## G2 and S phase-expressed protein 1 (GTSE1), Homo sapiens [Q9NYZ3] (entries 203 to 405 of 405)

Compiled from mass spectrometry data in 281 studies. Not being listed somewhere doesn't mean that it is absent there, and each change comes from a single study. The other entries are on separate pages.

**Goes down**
- human A431 epidermoid carcinoma cells | gefitinib (24 h) vs untreated, both with control siRNA | 1.3-fold (n=3)
- human A431 epidermoid carcinoma cells | gefitinib (48 h) vs untreated, both with control siRNA | 2.1-fold (n=3)
- human A549 cells | NS1 G184R vs NS1 G184 virus (dsRNA-binding mutant, F103/M106 background) | quantified only in dsRBD mutant FM G184 (n=6)
- human A549 cells | influenza A virus infection (18 h) vs mock | 1.7-fold (n=3)
- human A673 Ewing sarcoma cells with doxycycline-inducible EWSR1-FLI1 shRNA | doxycycline-induced EWSR1-FLI1 knockdown vs untreated | 1.5-fold (n=3)
- 10-week cortical organoids differentiated from human induced pluripotent stem cells vs human induced pluripotent stem cells (UCLiOO017-A-1 line) | cortical organoids (IDMA medium) vs undifferentiated iPSCs | quantified only in iPSC (n=3)
- cultured human cells (FamC set) | Torin vs DMSO | 1.5-fold (n=4)
- cultured human cells | FBL knockdown vs scrambled control, 96 h | 1.5-fold (n=3)
- patient-derived GNS166 glioma stem cells | 5 µM DDI199 (48 h) vs untreated | 4.8-fold (n=3)
- patient-derived GNS166 glioma stem cells cultured as adherent neural stem cell cultures | 5 µM FRB44 vs untreated | 5.3-fold (n=4)
- patient-derived GNS166 glioma stem cells cultured as adherent neural stem cell cultures | 5 µM FRB56 vs untreated | 4.3-fold (n=4)
- human GSC456 glioblastoma stem cells | YRDC knockdown vs control knockdown, both in high threonine medium | 1.4-fold (n=4)
- human HCC827 lung adenocarcinoma cells | gefitinib-resistant HCC827/GR vs parental HCC827 | quantified only in HCC827 parental (n=3)
- human HEK293 cells | cycloheximide (100 µg/ml, 24 h) vs DMSO | 1.4-fold (n=3)
- human HepG2 hepatoma cells | diclofenac vs DMSO vehicle | 1.6-fold (n=3)
- human HL-60 acute myeloid leukemia cells | venetoclax-azacitidine resistant subline vs parental | 1.6-fold (n=4)
- human HT-1080 fibrosarcoma cells | RSL3 vs vehicle (DMSO) | 1.4-fold (n=3)
- human HT29 colorectal cancer cells | PHD2 and GSTP1 double knockout vs control | 3.9-fold (n=3)
- human Huh7 hepatoma cells | 10 mM FAC with copper vs untreated | 1.6-fold (n=4)
- human Huh7 hepatoma cells | 10 mM FAC with copper vs 10 mM FAC alone | 1.8-fold (n=4)
- NP-40-insoluble fraction of human IMR90 lung fibroblasts | replicative senescent vs proliferative, both ATP-supplemented | 2.8-fold (n=4)
- proliferative early-passage human IMR90 lung fibroblasts | Inflachromene (5 days) vs untreated | quantified only in untreated (n=3)
- proliferative early-passage human IMR90 lung fibroblasts | hydrogen peroxide (2 h, lysed 24 h later) vs untreated | 2.5-fold (n=3)
- human IMR90 lung fibroblasts | replicative senescence vs proliferative cells | 2.2-fold (n=4)
- induced hepatocytes differentiated from human iPSCs in culture vs human induced pluripotent stem cells | induced hepatocytes vs iPSCs, both control | quantified only in iPSC control (n=5)
- human hiPSC-derived Ngn2-induced neurons vs human hiPSCs | Ngn2-induced neurons (18 days) vs hiPSCs | 6.8-fold (n=2)
- H9 human embryonic stem cells differentiating into induced neurons by NGN2 induction | day 4 vs day 0 of neuronal differentiation | 1.9-fold (n=2)
- H9 human embryonic stem cells differentiating into induced neurons by NGN2 induction | day 6 vs day 0 of neuronal differentiation | 1.7-fold (n=2)
- H9 human embryonic stem cells differentiating into induced neurons by NGN2 induction | day 8 vs day 0 of neuronal differentiation | 2.2-fold (n=2)
- H9 human embryonic stem cells differentiating into induced neurons by NGN2 induction | day 10 vs day 0 of neuronal differentiation | 2.3-fold (n=2)
- H9 human embryonic stem cells differentiating into induced neurons by NGN2 induction | day 12 vs day 0 of neuronal differentiation | 2.4-fold (n=2)
- human iPSC-derived cells carrying doxycycline-inducible NGN2, cultured feeder-free | day 7 of neuronal induction vs undifferentiated iPSCs | quantified only in iPSC (n=3)
- human iPSC-derived cells carrying doxycycline-inducible NGN2, cultured feeder-free | day 14 of neuronal induction vs undifferentiated iPSCs | 6.9-fold (n=3)
- human induced pluripotent stem cells differentiated into keratinocytes in culture | day 17 of differentiation vs day 0 | 2.2-fold (n=5)
- human KOLF2.1J iPSCs differentiated into neurons in culture | day 3 of neuronal differentiation vs undifferentiated iPSCs | 2-fold (n=5)
- human KOLF2.1J iPSCs differentiated into neurons in culture | day 7 of neuronal differentiation vs undifferentiated iPSCs | 2.5-fold (n=5)
- human KOLF2.1J iPSCs differentiated into neurons in culture | day 14 of neuronal differentiation vs undifferentiated iPSCs | 1.6-fold (n=5)
- human NGN3-inducible iPSC-derived neurons (NGN3m line) differentiated in culture | day 5 vs day 0 of doxycycline-induced NGN3 differentiation | quantified only in Day 0 (n=3)
- human NGN3-inducible iPSC-derived neurons (NGN3m line) differentiated in culture | day 5 vs day 3 of doxycycline-induced NGN3 differentiation | quantified only in Day 3 (n=3)
- human Ff-I01 iPSCs differentiated into hepatocyte-like cells in 2D culture | day 7 of differentiation vs day 0 iPSCs | 2.3-fold (n=3)
- human Ff-I01 iPSCs differentiated into hepatocyte-like cells in 2D culture | day 9 of differentiation vs day 0 iPSCs | 2.6-fold (n=3)
- human Ff-I01 iPSCs differentiated into hepatocyte-like cells in 2D culture | day 11 of differentiation vs day 0 iPSCs | 4.9-fold (n=3)
- human Ff-I01 iPSCs differentiated into hepatocyte-like cells in 2D culture | day 13 of differentiation vs day 0 iPSCs | 9-fold (n=3); this study has 2 more such comparisons
- human K029A melanoma cells | pitavastatin (24 h) vs DMSO, in BRAF-inhibitor resistant cells | 1.6-fold (n=3)
- human K029A melanoma cells | chronic BRAF-inhibitor resistant vs parental, both DMSO-treated | 2.5-fold (n=3)
- immortalized human KM155C25 skeletal muscle satellite cells | differentiation day 1 (24 h) vs proliferating myoblasts (day -1) | 1.9-fold (n=3)
- human LNCaP cells | compound T (48 h) vs DMSO | 3.2-fold (n=3)
- human LUHMES cells differentiated towards neurons in culture | day 15 of differentiation vs day 0, wild type | quantified only in WT day 0 (n=3)
- human MCF7 breast cancer cells | STARD7 shRNA knockdown vs control shRNA | quantified only in control (n=3)
- human MDA-MB-231 breast cancer cells | CD44 siRNA knockdown vs control | 1.5-fold (n=3)
- human MDA-MB-231 breast cancer cells | palbociclib (7 days) vs DMSO, in serum-containing medium | 2.4-fold (n=2)
- human MDA-MB-231 breast cancer cells | palbociclib (7 days) vs DMSO, serum-free medium for the last 24 h | 2.8-fold (n=3)
- human MEG-01 megakaryoblastic cells | wild-type FLI1 overexpression vs empty vector | 1.5-fold (n=4)
- human MIA PaCa-2 pancreatic cancer cells | JPH203 vs untreated | 1.9-fold (n=3)
- human MM.1S multiple myeloma cells | palbociclib (24 h) vs DMSO | 2.3-fold (n=2)
- human MM.1S multiple myeloma cells | YKL-06-102 (24 h) vs DMSO | 1.9-fold (n=2)
- human MM.1S multiple myeloma cells | E14 (1 µM, 18 h) vs DMSO | 2-fold (n=4)
- human NB1 neuroblastoma cells | ALKAL2 with lorlatinib vs ALKAL2 alone, 24 h | 2.2-fold (n=2)
- human NCI-H1944 lung adenocarcinoma cells | IFN-γ (48 h) vs no IFN-γ, both with negative control siRNA | 1.4-fold (n=3)
- human NCI-H1944 lung adenocarcinoma cells | IFN-γ (24 h) vs no IFN-γ, both with PTP4A1 siRNA | 1.7-fold (n=3)
- human NCI-H1944 lung adenocarcinoma cells | IFN-γ (48 h) vs no IFN-γ, both with PTP4A1 siRNA | 2.2-fold (n=3)
- human NCI-H660 cells | compound T (48 h) vs DMSO | 1.6-fold (n=3)
- human OMM2.5 uveal melanoma cells expressing Cas9 with a doxycycline-inducible CDS2 sgRNA | doxycycline-induced CDS2 knockout vs DMSO vehicle | 3.4-fold (n=3)
- human PANC-1 pancreatic cancer cells | RMC-7977 (24 h) vs DMSO | 2.2-fold (n=3)
- human PANC-1 pancreatic cancer cells | RMC-7977 (168 h) vs DMSO | 2.2-fold (n=3)
- human PC3 cells | compound T (48 h) vs DMSO | 3.6-fold (n=3)
- human RC-K8 lymphoma cell clones | ZNF217 knockout vs wild type | 1.9-fold (n=4)
- human SH-SY5Y neuroblastoma cells | differentiation for 10 days vs undifferentiated, wild type | quantified only in WT undifferentiated (n=3)
- human pluripotent stem cells differentiating into cerebral organoids | 8 days vs 0 min of differentiation | 1.7-fold (n=4)
- human SW1222 colorectal cancer cells | hypoxia vs normoxia, both at pH 6.4 | 3.2-fold (n=3)
- human SW1222 colorectal cancer cells | acidic pH 6.4 vs pH 7.4, both in hypoxia | 2.8-fold (n=3)
- human SW620 colorectal adenocarcinoma cells vs human SW480 colorectal adenocarcinoma cells | SW620 vs SW480 cells | 1.5-fold (n=3)
- human U2OS osteosarcoma cells | Nutlin-3a (24 h) vs DMSO, in parental cells | 15-fold (n=10)
- human U2OS osteosarcoma cells | Nutlin-3a (24 h) vs DMSO, in RFX7 knock-out cells | 11-fold (n=10)
- human VL-17A cells (HepG2 derivative overexpressing alcohol dehydrogenase and CYP2E1) | 100 mM ethanol for 48 h vs untreated | 2-fold (n=5)

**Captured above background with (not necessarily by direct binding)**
- anti-FLAG pull-downs from human 293GP cells | FLAG-RSK3 pull-down vs empty FLAG vector pull-down | quantified only in FLAG-RSK3 (n=3)
- anti-HA pull-downs from human cultured cells arrested in mitosis with nocodazole and treated with BI-2536 | PLK1-3HA pull-down vs control pull-down | 5.6-fold (n=6)
- anti-FLAG pull-downs from human HAP1 cells | HDAC1-FLAG pull-down vs control pull-down | 28-fold (n=3)
- streptavidin pull-downs of biotinylated proteins from human Flp-In T-REx HEK293 cells | TurboID-TTC5 pull-down vs untagged cells, both DMSO | 2-fold (n=2)
- streptavidin pull-downs from human HEK293 cells | EHMT2-BirA*Flag pull-down vs BirA*Flag alone | 6.1-fold (n=3)
- GFP-Trap pull-downs from nuclear-enriched extracts of human HEK293 Flp-In T-REx cells | eGFP-FAN1 pull-down vs parental cells without GFP-FAN1 | quantified only in eGFP-FAN1 bait (n=4)
- anti-FLAG pull-downs from human HEK293T cells | FLAG-SCRIB pull-down vs control pull-down | 46-fold (n=9)
- streptavidin pull-downs of biotinylated proteins from human HEK293T cells | N-terminal BirA-PAX3-FOXO1 proximity labelling vs BirA alone | 4.7-fold (n=4)
- streptavidin pull-downs of biotinylated proteins from human HEK293T cells | C-terminal BirA-PAX3-FOXO1 proximity labelling vs BirA alone | 3.5-fold (n=4)
- human 293T cells | organic solvent extraction followed by Ti4+-IMAC capture vs total cell lysate | quantified only in Ti4+-IMAC capture (n=3)
- BioID streptavidin pull-downs from human HEK293T cells | TRMT112-BirA* pull-down vs BirA* alone | 4.4-fold (n=5)
- BioID streptavidin pull-downs from human HEK293T cells | TRMT112-BirA* pull-down vs eGFP-BirA* | 3.4-fold (n=5)
- anti-HA pull-downs from human HepG2-NTCP cells transfected with empty vector or HA-tagged hepatitis B virus core protein | HBc-HA pull-down vs empty vector control pull-down | quantified only in HBc-HA (n=3)
- streptavidin pull-downs with biotinylated monobodies from human K562 cell lysate | AS25 monobody pull-down vs HA4 Y87A control monobody pull-down | 4.7-fold (n=3)
- XO44 probe pull-downs from human MV4-11 cells | 1 µM XO44 probe vs no probe (DMSO only) | quantified only in Probe only (n=2)
- streptavidin pull-downs of biotinylated proteins from human RKO cells expressing TurboID-TRIM52 vs streptavidin pull-downs of biotinylated proteins from human RKO cells expressing TurboID-EGFP | TurboID-TRIM52 pull-down vs TurboID-EGFP pull-down, both untreated | 65-fold (n=3)
- streptavidin pull-downs of biotinylated proteins from human RKO cells expressing TurboID-TRIM52 vs streptavidin pull-downs of biotinylated proteins from human RKO cells expressing TurboID-EGFP | TurboID-TRIM52 pull-down vs TurboID-EGFP pull-down, both with epoxomicin | 4.6-fold (n=3)
- streptavidin pull-downs from human RPMI8226 cells expressing TurboID-CSN5 | TurboID-CSN5 with biotin vs without biotin | 2.3-fold (n=3)

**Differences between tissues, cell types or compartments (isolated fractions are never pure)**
- Homo sapiens | foreskin fibroblasts vs H9 embryonic stem cells | 1.4-fold lower (n=3)
- Homo sapiens | foreskin fibroblasts vs HS980 embryonic stem cells | 1.4-fold lower (n=3)
- Homo sapiens | immortalized HCMEC/D3 cells vs primary HBMVEC | 3.5-fold higher (n=3)
- Homo sapiens HEK293F cells | nuclear fraction vs cytoplasmic fraction | 2.6-fold higher (n=4)
- Homo sapiens | HepG2 cells vs PH5CH hepatocytes | 2.6-fold lower (n=3)
- Homo sapiens | PC3 vs 22RV1 cells, both vehicle controls in full medium | 2.1-fold lower (n=2)
- Homo sapiens | RKO cells vs iPSCs | 2.3-fold higher (n=3)

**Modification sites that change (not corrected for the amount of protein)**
- K254 acetylation (Q9NYZ3): human HAP1 cells | HDAC3 knockout with catalytically inactive HDAC3 vs wild type | 1.4-fold higher (n=3)
- S157 phosphorylation (Q9NYZ3): human BL-2 Burkitt lymphoma cells | 30 min anti-IgM stimulation vs unstimulated, both with DMSO solvent | 1.4-fold higher (n=2)
- S157 phosphorylation (Q9NYZ3): human NCI-H358 lung cancer cells | MRTX1257 (24 h) vs DMSO | 1.7-fold lower (n=4)
- S171 phosphorylation (Q9NYZ3): human RPE-1 retinal pigment epithelial cells | DYRK1A(WT)-SFB overexpression vs parental | 2.1-fold lower (n=4)
- S171 phosphorylation (Q9NYZ3): human RPE-1 retinal pigment epithelial cells | kinase-dead DYRK1A(K188R)-SFB vs wild-type DYRK1A-SFB overexpression | 2.3-fold higher (n=4)
- S187 phosphorylation (Q9NYZ3): human BL-2 Burkitt lymphoma cells | 30 min anti-IgM stimulation vs unstimulated, both with DMSO solvent | 1.9-fold lower (n=2)
- S187 phosphorylation (Q9NYZ3): human HCT116 cells | Salmonella infection (30 min) vs uninfected | 1.7-fold lower (n=3)
- S187 phosphorylation (Q9NYZ3): human HCT116 cells | Salmonella infection (2 h) vs uninfected | 2.6-fold lower (n=3)
- S187 phosphorylation (Q9NYZ3): human HCT116 cells | Salmonella infection for 2 h vs 30 min | 1.5-fold lower (n=3)
- S187 phosphorylation (Q9NYZ3): human retinal pigment epithelial cells | USP7 inhibitor (4 h) vs untreated | 1.4-fold higher (n=2)
- S247 phosphorylation (Q9NYZ3): human BL-2 Burkitt lymphoma cells | 30 min anti-IgM stimulation vs unstimulated, both with DMSO solvent | 1.8-fold higher (n=2)
- S247 phosphorylation (Q9NYZ3): human DLD-1 cells | 10% serum (10 min) vs untreated | 12-fold higher (n=4)
- S262 phosphorylation (Q9NYZ3): human DLD-1 cells | 10% serum (10 min) vs untreated | 2.1-fold lower (n=4)
- S262 phosphorylation (Q9NYZ3): human NCI-H358 lung cancer cells | MRTX1257 (24 h) vs DMSO | 1.4-fold lower (n=4)
- S262 phosphorylation (Q9NYZ3): human HaCaT cells | 10% serum (10 min) vs untreated | 3.9-fold lower (n=4)
- S262 phosphorylation (Q9NYZ3): human MIA PaCa-2 pancreatic cancer cells | MRTX1257 (24 h) vs DMSO | 1.6-fold lower (n=4)
- S262 phosphorylation (Q9NYZ3): human PANC-1 pancreatic carcinoma cells | vvDD-IL2 vaccinia virus infection vs mock | 1.6-fold lower (n=4)
- S262 phosphorylation (Q9NYZ3): human retinal pigment epithelial cells | USP7 inhibitor (2 h) vs untreated | 1.5-fold higher (n=3)
- S262 phosphorylation (Q9NYZ3): human retinal pigment epithelial cells | USP7 inhibitor (4 h) vs untreated | 1.9-fold higher (n=2)
- S262 phosphorylation (Q9NYZ3): human RPE1 epithelial cells | DYRK1B-SFB overexpression (doxycycline, 36 h) vs DYRK1B control line | 2.4-fold lower (n=2)
- S262 phosphorylation (Q9NYZ3): human pluripotent stem cells differentiating into cerebral organoids | 4 days vs 0 min of differentiation | 1.3-fold lower (n=4)
- S262 phosphorylation (Q9NYZ3): human pluripotent stem cells differentiating into cerebral organoids | 8 days vs 0 min of differentiation | 1.4-fold lower (n=4)
- S262 phosphorylation (Q9NYZ3): human SW837 colorectal cancer cells | MRTX1257 (72 h) vs DMSO | 1.7-fold lower (n=4)
- S322 phosphorylation (Q9NYZ3): human BL-2 Burkitt lymphoma cells | 30 min anti-IgM stimulation vs unstimulated, both with DMSO solvent | 1.5-fold lower (n=2)
- S322 phosphorylation (Q9NYZ3): human pancreatic ductal adenocarcinoma cells | copanlisib (24 h) vs vehicle control (24 h) | 2.5-fold higher (n=3)
- S322 phosphorylation (Q9NYZ3): human pancreatic ductal adenocarcinoma cells | copanlisib plus subasumstat (24 h) vs vehicle control (24 h) | 2.3-fold higher (n=3)
- S345 phosphorylation (Q9NYZ3): human DLD-1 cells | 10% serum (10 min) vs untreated | 8-fold lower (n=4)
- S364 phosphorylation (Q9NYZ3): human BL-2 Burkitt lymphoma cells | 30 min anti-IgM stimulation vs unstimulated, both with DMSO solvent | 1.8-fold lower (n=2)
- S364 phosphorylation (Q9NYZ3): human DLD-1 cells | 10% serum (10 min) vs untreated | 5.6-fold lower (n=4)
- S454 phosphorylation (Q9NYZ3): human pancreatic ductal adenocarcinoma cells | copanlisib (24 h) vs vehicle control (24 h) | 2-fold higher (n=3)
- S454 phosphorylation (Q9NYZ3): human pancreatic ductal adenocarcinoma cells | copanlisib plus subasumstat (24 h) vs vehicle control (24 h) | 1.8-fold higher (n=3)
- S458 phosphorylation (Q9NYZ3): human BL-2 Burkitt lymphoma cells | 30 min anti-IgM stimulation vs unstimulated, both with DMSO solvent | 3.9-fold lower (n=2)
- S476 phosphorylation (Q9NYZ3): human DLD-1 cells | 10% serum (10 min) vs untreated | 97-fold higher (n=4)
- S476 phosphorylation (Q9NYZ3): human ML-1 cells | 10% serum (10 min) vs untreated | 19-fold higher (n=4)
- S480 phosphorylation (Q9NYZ3): human BL-2 Burkitt lymphoma cells | 30 min anti-IgM stimulation vs unstimulated, both with DMSO solvent | 2-fold lower (n=2)
- S480 phosphorylation (Q9NYZ3): human NCI-H358 lung cancer cells | MRTX1257 (24 h) vs DMSO | 1.3-fold lower (n=4)
- S480 phosphorylation (Q9NYZ3): human OVCAR-8 ovarian cancer cells | brigatinib (2.5 µM, 24 h) vs untreated | 1.7-fold higher (n=3)
- S480 phosphorylation (Q9NYZ3): human retinal pigment epithelial cells | USP7 inhibitor (2 h) vs untreated | 1.5-fold higher (n=3)
- S480 phosphorylation (Q9NYZ3): human retinal pigment epithelial cells | USP7 inhibitor (4 h) vs untreated | 1.8-fold higher (n=2)
- S480 phosphorylation (Q9NYZ3): human RPE-1 retinal pigment epithelial cells | DYRK1A(WT)-SFB overexpression vs parental | 2.6-fold lower (n=4)
- S480 phosphorylation (Q9NYZ3): human RPE-1 retinal pigment epithelial cells | kinase-dead DYRK1A(K188R)-SFB vs wild-type DYRK1A-SFB overexpression | 2.8-fold higher (n=4)
- S480 phosphorylation (Q9NYZ3): human U251 glioblastoma cells | 10 µM ALGERNON (72 h) vs untreated | 1.8-fold higher (n=4)
- S496 phosphorylation (Q9NYZ3): human DLD-1 cells | 10% serum (10 min) vs untreated | 7.9-fold higher (n=4)
- S496 phosphorylation (Q9NYZ3): human NCI-H358 lung cancer cells | MRTX1257 (24 h) vs DMSO | 2.9-fold lower (n=4)
- S496 phosphorylation (Q9NYZ3): human MIA PaCa-2 pancreatic cancer cells | MRTX1257 (24 h) vs DMSO | 2-fold lower (n=4)
- S496 phosphorylation (Q9NYZ3): human ML-1 cells | 10% serum (10 min) vs untreated | 4.9-fold higher (n=4)
- S496 phosphorylation (Q9NYZ3): human retinal pigment epithelial cells | okadaic acid vs untreated | 2.3-fold higher (n=3)
- S499 phosphorylation (Q9NYZ3): human PANC-1 pancreatic carcinoma cells | vvDD-IL2 vaccinia virus infection vs mock | 1.9-fold lower (n=4)
- S499 phosphorylation (Q9NYZ3): human U251 glioblastoma cells | 10 µM ALGERNON (72 h) vs untreated | 1.7-fold higher (n=4)
- S555 phosphorylation (Q9NYZ3): human A549 cells | HBSS starvation (1 h) vs fed DMEM | 2.1-fold lower (n=6)
- S555 phosphorylation (Q9NYZ3): human SW-480 colorectal adenocarcinoma cells | LB-100 (4 µM, 12 h) vs untreated | 3.8-fold higher (n=4)
- S582 phosphorylation (Q9NYZ3): human BL-2 Burkitt lymphoma cells | 30 min anti-IgM stimulation vs unstimulated, both with DMSO solvent | 1.9-fold lower (n=2)
- S582 phosphorylation (Q9NYZ3): human PANC-1 pancreatic carcinoma cells | vvDD-IL2 vaccinia virus infection vs mock | 2.1-fold lower (n=4)
- S582 phosphorylation (Q9NYZ3): human pluripotent stem cells differentiating into cerebral organoids | 4 days vs 0 min of differentiation | 1.5-fold lower (n=4)
- S582 phosphorylation (Q9NYZ3): human pluripotent stem cells differentiating into cerebral organoids | 8 days vs 0 min of differentiation | 1.5-fold lower (n=4)
- S594 phosphorylation (Q9NYZ3): FACS-sorted erythroid cells from in vitro differentiation of human CD34+ hematopoietic stem and progenitor cells | orthochromatic stage vs polychromatophilic stage | 3.8-fold lower (n=4)
- S594 phosphorylation (Q9NYZ3): human NCI-H358 lung cancer cells | MRTX1257 (24 h) vs DMSO | 1.5-fold lower (n=4)
- S594 phosphorylation (Q9NYZ3): human MIA PaCa-2 pancreatic cancer cells | MRTX1257 (24 h) vs DMSO | 2-fold lower (n=4)
- S594 phosphorylation (Q9NYZ3): human OVCAR5 ovarian cancer cells | cisplatin for 24 h vs untreated, V5 control cells | 2.4-fold higher (n=4)
- S594 phosphorylation (Q9NYZ3): human OVCAR5 ovarian cancer cells | cisplatin for 24 h vs untreated, V5-CT45 cells | 3.9-fold higher (n=4)
- S594 phosphorylation (Q9NYZ3): human PANC-1 pancreatic carcinoma cells | vvDD-IL2 vaccinia virus infection vs mock | 1.5-fold lower (n=4)
- S594 phosphorylation (Q9NYZ3): human retinal pigment epithelial cells | USP7 inhibitor (4 h) vs untreated | 1.6-fold higher (n=2)
- S594 phosphorylation (Q9NYZ3): human RPE1 epithelial cells | DYRK1B-SFB overexpression (doxycycline, 36 h) vs DYRK1B control line | 1.7-fold lower (n=2)
- S594 phosphorylation (Q9NYZ3): human RPE-1 retinal pigment epithelial cells | DYRK1A(WT)-SFB overexpression vs parental | 3.8-fold lower (n=4)
- S594 phosphorylation (Q9NYZ3): human RPE-1 retinal pigment epithelial cells | kinase-dead DYRK1A(K188R)-SFB vs wild-type DYRK1A-SFB overexpression | 5.8-fold higher (n=4)
- S594 phosphorylation (Q9NYZ3): human pluripotent stem cells differentiating into cerebral organoids | 8 days vs 0 min of differentiation | 1.4-fold lower (n=4)
- S594 phosphorylation (Q9NYZ3): human U251 glioblastoma cells | 10 µM ALGERNON (72 h) vs untreated | 2-fold higher (n=4)
- S594 phosphorylation (Q9NYZ3): orthotopic xenograft tumours of human HPAF-II pancreatic cancer cells in NSG mice | ETC-159 (56 h) vs vehicle | 4.4-fold lower (n=5)
- S599 phosphorylation (Q9NYZ3): human 59M ovarian cancer cells | CT45 siRNA vs control siRNA, untreated | 1.8-fold higher (n=4)
- S599 phosphorylation (Q9NYZ3): FACS-sorted erythroid cells from in vitro differentiation of human CD34+ hematopoietic stem and progenitor cells | orthochromatic stage vs polychromatophilic stage | 4-fold lower (n=4)
- S599 phosphorylation (Q9NYZ3): human OVCAR5 ovarian cancer cells | cisplatin for 24 h vs untreated, V5 control cells | 2.6-fold higher (n=4)
- S599 phosphorylation (Q9NYZ3): human OVCAR5 ovarian cancer cells | cisplatin for 24 h vs untreated, V5-CT45 cells | 4.1-fold higher (n=4)
- S599 phosphorylation (Q9NYZ3): human RPE-1 retinal pigment epithelial cells | DYRK1A(WT)-SFB overexpression vs parental | 4.4-fold lower (n=4)
- S599 phosphorylation (Q9NYZ3): human RPE-1 retinal pigment epithelial cells | kinase-dead DYRK1A(K188R)-SFB vs wild-type DYRK1A-SFB overexpression | 4-fold higher (n=4)
- S599 phosphorylation (Q9NYZ3): orthotopic xenograft tumours of human HPAF-II pancreatic cancer cells in NSG mice | ETC-159 (56 h) vs vehicle | 4.3-fold lower (n=5)
- S602 phosphorylation (Q9NYZ3): human RPE-1 retinal pigment epithelial cells | DYRK1A(WT)-SFB overexpression vs parental | 3.1-fold lower (n=4)
- S602 phosphorylation (Q9NYZ3): human RPE-1 retinal pigment epithelial cells | kinase-dead DYRK1A(K188R)-SFB vs wild-type DYRK1A-SFB overexpression | 2.7-fold higher (n=4)
- S611 phosphorylation (Q9NYZ3): human 59M ovarian cancer cells | CT45 siRNA vs control siRNA, untreated | 2.8-fold higher (n=4)
- S611 phosphorylation (Q9NYZ3): human MIA PaCa-2 pancreatic cancer cells | MRTX1257 (24 h) vs DMSO | 2.2-fold lower (n=4)
- S611 phosphorylation (Q9NYZ3): human OVCAR5 ovarian cancer cells | cisplatin for 24 h vs untreated, V5-CT45 cells | 2.4-fold lower (n=4)
- S611 phosphorylation (Q9NYZ3): human RPE-1 retinal pigment epithelial cells | DYRK1A(WT)-SFB overexpression vs parental | 2.7-fold lower (n=4)
- S611 phosphorylation (Q9NYZ3): human RPE-1 retinal pigment epithelial cells | kinase-dead DYRK1A(K188R)-SFB vs wild-type DYRK1A-SFB overexpression | 3-fold higher (n=4)
- S611 phosphorylation (Q9NYZ3): human SH-SY5Y neuroblastoma cells, serum-starved for 4 h | IGF-1 (10 nM, 15 min) vs unstimulated | 5.1-fold higher (n=6)
- S611 phosphorylation (Q9NYZ3): human U251 glioblastoma cells | 10 µM ALGERNON (72 h) vs untreated | 2.8-fold higher (n=4)
- S707 phosphorylation (Q9NYZ3): human 59M ovarian cancer cells | CT45 siRNA vs control siRNA, untreated | 1.9-fold higher (n=4)
- S717 phosphorylation (Q9NYZ3): human 59M ovarian cancer cells | CT45 siRNA vs control siRNA, untreated | 1.8-fold higher (n=4)
- S718 phosphorylation (Q9NYZ3): human 59M ovarian cancer cells | CT45 siRNA vs control siRNA, untreated | 1.9-fold higher (n=4)
- S718 phosphorylation (Q9NYZ3): human DLD-1 cells | 10% serum (10 min) vs untreated | 7.8-fold higher (n=4)
- S724 phosphorylation (Q9NYZ3): human 59M ovarian cancer cells | CT45 siRNA vs control siRNA, untreated | 1.9-fold higher (n=4)
- S734 phosphorylation (Q9NYZ3): human BL-2 Burkitt lymphoma cells | 30 min anti-IgM stimulation vs unstimulated, both with DMSO solvent | 2.1-fold lower (n=2)
- S734 phosphorylation (Q9NYZ3): human OVCAR5 ovarian cancer cells | cisplatin for 24 h vs untreated, V5 control cells | quantified only in V5 untreated (n=4)
- S734 phosphorylation (Q9NYZ3): human OVCAR5 ovarian cancer cells | cisplatin for 24 h vs untreated, V5-CT45 cells | quantified only in CT45 untreated (n=4)
- S734 phosphorylation (Q9NYZ3): human U251 glioblastoma cells | 10 µM ALGERNON (72 h) vs untreated | 1.8-fold higher (n=4)
- T465 phosphorylation (Q9NYZ3): human BL-2 Burkitt lymphoma cells | 30 min anti-IgM stimulation vs unstimulated, both with DMSO solvent | 2.5-fold lower (n=2)
- T465 phosphorylation (Q9NYZ3): human MIA PaCa-2 cells | 10% serum (10 min) vs untreated | 5.3-fold higher (n=4)
- T485 phosphorylation (Q9NYZ3): human pluripotent stem cells differentiating into cerebral organoids | 4 days vs 0 min of differentiation | 2.8-fold lower (n=4)
- T485 phosphorylation (Q9NYZ3): human pluripotent stem cells differentiating into cerebral organoids | 8 days vs 0 min of differentiation | 2.4-fold lower (n=4)
- T485 phosphorylation (Q9NYZ3): human U251 glioblastoma cells | 10 µM ALGERNON (72 h) vs untreated | 1.8-fold higher (n=4)
- T508 phosphorylation (Q9NYZ3): human BL-2 Burkitt lymphoma cells | 30 min anti-IgM stimulation vs unstimulated, both with DMSO solvent | 3-fold lower (n=2)
- T508 phosphorylation (Q9NYZ3): human HCT116 cells | Salmonella infection (2 h) vs uninfected | 2.6-fold lower (n=3)
- T508 phosphorylation (Q9NYZ3): human PANC-1 pancreatic carcinoma cells | vvDD-IL2 vaccinia virus infection vs mock | 2.4-fold lower (n=4)
- T508 phosphorylation (Q9NYZ3): human SW-480 colorectal adenocarcinoma cells | LB-100 (4 µM, 12 h) vs untreated | 3.7-fold higher (n=4)
- T532 phosphorylation (Q9NYZ3): human PANC-1 pancreatic carcinoma cells | vvDD-IL2 vaccinia virus infection vs mock | 1.6-fold lower (n=4)